Abracl Costars family protein ABRACL, Mus musculus (entries 1 to 170 of 341)

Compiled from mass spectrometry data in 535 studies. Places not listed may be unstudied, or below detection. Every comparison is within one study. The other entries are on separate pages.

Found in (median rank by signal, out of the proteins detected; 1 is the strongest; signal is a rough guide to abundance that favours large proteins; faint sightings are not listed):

- embryonic cerebral cortex  rank 120 of 6200 (2 studies, 80 to 160)
- Hoxb8-derived neutrophils  rank 100 of 3900 (1 study)
- forearm bone  rank 140 of 6400 (1 study)
- pelvis  rank 160 of 6100 (1 study)
- iKras PDAC cells  rank 190 of 5100 (1 study)
- hematopoietic stem cells  rank 210 of 5100 (2 studies, 190 to 220)
- Hoxb8 progenitor cells  rank 220 of 4800 (1 study)
- intestine  rank 290 of 7800 (2 studies, 190 to 390)
- calvaria  rank 220 of 4600 (1 study)
- spleen T cells  rank 220 of 3300 (1 study)
- Hepa 1-6 cells  rank 310 of 6100 (2 studies, 200 to 420)
- hepatoma cells  rank 380 of 8600 (1 study)
- pericytes  rank 310 of 5000 (1 study)
- calvarial osteoblasts  rank 310 of 4800 (1 study)
- splenic red pulp macrophages  rank 360 of 6400 (1 study)
- bEnd.3 cells  rank 330 of 5300 (2 studies, 230 to 420)
- thymus  rank 430 of 7800 (3 studies, 220 to 1000)
- small cell lung cancer cells  rank 400 of 5700 (1 study)
- activated T cells  rank 260 of 2300 (1 study)
- pancreatic epithelial cells  rank 400 of 5400 (1 study)
- CD4+ T cells  rank 440 of 5900 (8 studies, middle half 310 to 1400)
- femur  rank 350 of 3700 (2 studies, 140 to 550)
- bone marrow-derived dendritic cells  rank 330 of 3200 (1 study)
- macrophages  rank 460 of 5500 (2 studies, 340 to 580)
- C2C12 myotubes  rank 390 of 3700 (4 studies, 72 to 1100)
- spleen  rank 510 of 6100 (11 studies, middle half 360 to 790)
- intestinal dendritic cells  rank 160 of 580 (1 study)
- marginal zone B cells  rank 470 of 4900 (1 study)
- splenic marginal zone B cells  rank 470 of 4900 (1 study)
- cardiac outflow tract  rank 540 of 6200 (1 study)
- stomach  rank 620 of 8000 (2 studies, 340 to 910)
- mini-oocytes  rank 550 of 6000 (1 study)
- small intestine  rank 600 of 6900 (1 study)
- peritoneal macrophages  rank 620 of 6800 (1 study)
- pancreas  rank 670 of 7400 (2 studies, 580 to 760)
- paw skin  rank 650 of 6900 (2 studies, 580 to 720)
- BV-2 cells  rank 610 of 6000 (5 studies, 500 to 1100)
- pre-B cells  rank 430 of 3000 (2 studies, 420 to 440)
- lung neutrophils  rank 520 of 4000 (2 studies, 420 to 630)
- skin  rank 440 of 2700 (3 studies, 440 to 530)
- Ba/F3 cells  rank 600 of 4900 (3 studies, 340 to 1100)
- hippocampal CA pyramidal cell layer  rank 520 of 3800 (1 study)
- bone marrow-derived macrophages  rank 600 of 4800 (10 studies, middle half 370 to 2100)
- AML cells  rank 660 of 5600 (1 study)
- right ventricle  rank 630 of 4900 (3 studies, 520 to 1300)
- neuroblastoma tumor  rank 820 of 8200 (2 studies, 580 to 1100)
- spinal cord macrophages  rank 820 of 8400 (1 study)
- gonadal white adipocytes  rank 800 of 7600 (1 study)
- epididymal white adipose tissue  rank 720 of 6200 (3 studies, 720 to 2300)
- embryonic fibroblasts  rank 660 of 5000 (23 studies, middle half 370 to 1200)
- alveolar macrophages  rank 610 of 4000 (1 study)
- renal proximal tubule cells  rank 430 of 2000 (1 study)
- neural stem cells  rank 750 of 6000 (2 studies, 320 to 1200)
- liver-recruited macrophages  rank 660 of 4600 (1 study)
- 3T3-L1 adipocytes  rank 540 of 3000 (1 study)
- intestinal crypts  rank 630 of 4100 (1 study)
- spinal cord stem cell cultures  rank 880 of 7700 (1 study)
- granulosa cells  rank 580 of 3200 (1 study)
- mammary tumor cells  rank 540 of 2800 (2 studies, 530 to 550)
- CD8+ T cells  rank 830 of 6500 (13 studies, middle half 440 to 980)
- activated splenocytes  rank 730 of 5000 (1 study)
- primary myoblasts  rank 750 of 5000 (2 studies, 160 to 1300)
- C2C12 myoblasts  rank 440 of 1700 (1 study)
- activated B cells  rank 960 of 7800 (2 studies, 870 to 1100)
- hematopoietic progenitor cells  rank 900 of 6600 (1 study)
- preMegE bone marrow progenitors  rank 720 of 4200 (1 study)
- RAW264.7 cells  rank 780 of 4900 (3 studies, 680 to 2000)
- small mesenteric artery  rank 380 of 1100 (1 study)
- MIN6 cells  rank 1100 of 8300 (1 study)
- blood progenitor cells  rank 1100 of 8300 (1 study)
- Hoxb8-derived macrophages  rank 790 of 4300 (1 study)
- middle cerebral artery  rank 400 of 1100 (1 study)
- cytotoxic T cells  rank 990 of 6600 (5 studies, 720 to 1400)
- intestinal epithelial cells  rank 1000 of 7300 (1 study)
- cerebral cortex  rank 1000 of 6800 (5 studies, 490 to 3200)
- bone marrow neutrophils  rank 760 of 3700 (4 studies, 140 to 1800)
- Neuro-2a cells  rank 1100 of 6900 (3 studies, 1000 to 3600)
- pancreatic islets  rank 980 of 5900 (5 studies, 270 to 1700)
- bone marrow-derived macrophages (Mus musculus with Mycobacterium avium)  rank 590 of 2100 (1 study)
- retinal progenitor cells  rank 880 of 4700 (1 study)
- mast cells  rank 1000 of 6600 (1 study)
- dentate gyrus  rank 890 of 4700 (1 study)
- subcutaneous white adipose tissue  rank 1100 of 6900 (2 studies, 790 to 1400)
- corpus callosum  rank 970 of 5100 (2 studies, 840 to 1100)
- microglia  rank 1000 of 5600 (10 studies, middle half 790 to 1200)
- NIH-3T3 cells  rank 920 of 4600 (6 studies, 330 to 2200)
- cortical cultures (Mus musculus with Human alphaherpesvirus 1)  rank 880 of 4100 (1 study)
- glomeruli  rank 1400 of 9700 (1 study)
- bone marrow pro/pre-B cells  rank 890 of 4200 (1 study)
- LSK hematopoietic stem and progenitor cells  rank 540 of 1500 (1 study)
- aorta  rank 830 of 3600 (5 studies, 230 to 1900)
- cortical cultures  rank 720 of 2700 (2 studies, 400 to 1000)
- left ventricle  rank 990 of 4900 (4 studies, 440 to 1600)
- MutuDC cells  rank 1100 of 6400 (1 study)
- prostate  rank 800 of 3100 (2 studies, 590 to 1000)
- urine  rank 360 of 610 (3 studies, 140 to 440)
- right atrium  rank 1100 of 5500 (2 studies, 1000 to 1100)
- pancreatic cancer cells  rank 1300 of 7100 (1 study)
- NCU10K cells  rank 900 of 3600 (1 study)
- left atrium  rank 1100 of 5300 (2 studies, 1000 to 1200)
- jejunum  rank 1100 of 5400 (3 studies, 360 to 1400)
- lung  rank 1200 of 5700 (15 studies, middle half 680 to 1800)
- cardiomyocytes  rank 1200 of 5800 (2 studies, 1100 to 1300)
- splenic CD4+ T cells  rank 650 of 1700 (1 study)
- GT1-7 cells  rank 970 of 3700 (1 study)
- dentate gyrus granule cell layer  rank 990 of 3700 (1 study)
- hepatocytes  rank 1000 of 3900 (3 studies, 540 to 3700)
- colon  rank 960 of 3400 (9 studies, middle half 710 to 1000)
- naive CD8+ T cells  rank 1100 of 4300 (1 study)
- bone marrow inflammatory monocytes  rank 1400 of 6700 (1 study)
- cortex  rank 1100 of 4200 (3 studies, 920 to 2300)
- fetal liver HSPCs  rank 1000 of 3800 (1 study)
- blood myeloid cells  rank 1300 of 6000 (1 study)
- preosteoclasts  rank 1300 of 5600 (1 study)
- preCFU-E bone marrow progenitors  rank 1100 of 4400 (1 study)
- osteoclasts  rank 1000 of 3400 (1 study)
- forepaw  rank 1000 of 3500 (1 study)
- LM3 cells  rank 1300 of 5800 (1 study)
- nucleus accumbens  rank 1300 of 5400 (1 study)
- naive CD4+ T cells  rank 1000 of 3500 (4 studies, 220 to 2300)
- glomerulus  rank 1300 of 5100 (4 studies, 370 to 2700)
- blood plasma  rank 590 of 1100 (3 studies, 480 to 740)
- bone marrow monocytes  rank 1200 of 4100 (1 study)
- kidney  rank 1300 of 5200 (16 studies, middle half 1000 to 2600)
- mammary xenograft tumor (Homo sapiens with Mus musculus)  rank 1700 of 8300 (1 study)
- cecum  rank 1200 of 4200 (1 study)
- immortalized bone marrow-derived macrophages  rank 1200 of 3900 (4 studies, 710 to 1900)
- cortical neurons  rank 1400 of 5800 (4 studies, 1000 to 2100)
- heart infarct border zone  rank 1000 of 2900 (1 study)
- IMG microglial cells  rank 1700 of 7700 (2 studies, 1300 to 2100)
- brown adipose tissue  rank 1300 of 4600 (7 studies, 860 to 4000)
- primary hepatocytes  rank 1400 of 4900 (2 studies, 740 to 2000)
- heart left ventricle  rank 920 of 2200 (4 studies, 730 to 1300)
- ovary  rank 1700 of 6900 (2 studies, 1400 to 1900)
- kidney tubules  rank 1600 of 6600 (1 study)
- neural progenitor cells  rank 980 of 2400 (3 studies, 570 to 1800)
- heart  rank 1200 of 3600 (26 studies, middle half 760 to 1400)
- cultured microglia  rank 1800 of 7000 (1 study)
- T cells  rank 1500 of 5100 (4 studies, 890 to 3500)
- back skin  rank 1300 of 3600 (1 study)
- MEF cells  rank 1500 of 5100 (1 study)
- intestinal organoids  rank 1500 of 4600 (3 studies, 400 to 2700)
- brain endothelial cells  rank 1600 of 5500 (3 studies, 1200 to 2800)
- kidney abscess (Mus musculus with Staphylococcus aureus)  rank 1000 of 2100 (1 study)
- γδT17 cells  rank 1700 of 6100 (1 study)
- sciatic nerve  rank 1800 of 6700 (4 studies, 1200 to 2500)
- skin fibroblasts  rank 1600 of 5400 (1 study)
- reprogrammed hepatocytes  rank 1400 of 3800 (1 study)
- MPC3 cells  rank 1100 of 2500 (1 study)
- testis  rank 2000 of 7800 (4 studies, 160 to 2700)
- embryonic stem cells  rank 1600 of 5000 (21 studies, middle half 1200 to 2200)
- AML12 cells  rank 1500 of 4100 (3 studies, 850 to 1800)
- colon epithelial cells  rank 1600 of 4700 (3 studies, 1100 to 2500)
- Pfa1 embryonic fibroblasts  rank 1300 of 2800 (1 study)
- TtT/GF cells  rank 1100 of 2000 (1 study)
- hippocampus  rank 1700 of 4800 (25 studies, middle half 820 to 2000)
- skeletal muscle  rank 1600 of 4200 (6 studies, 360 to 2700)
- Th17 cells  rank 1400 of 3100 (1 study)
- Y1 cells  rank 1500 of 3400 (1 study)
- proximal colon  rank 1900 of 5900 (1 study)
- distal colon  rank 1900 of 6000 (1 study)
- liver  rank 1800 of 5200 (44 studies, middle half 1600 to 2400)
- sperm  rank 1600 of 4200 (3 studies, 1300 to 2300)
- lung fibroblasts  rank 2100 of 7100 (1 study)
- blastocyst  rank 1700 of 4300 (2 studies, 650 to 2700)
- brain  rank 1900 of 5600 (27 studies, middle half 1300 to 3000)
- circle of Willis  rank 1600 of 4000 (1 study)
- cancer-associated fibroblasts  rank 1900 of 5500 (1 study)
- C2C12 cells  rank 2000 of 6100 (2 studies, 300 to 3800)
- hypothalamus  rank 2200 of 6700 (4 studies, 1300 to 2700)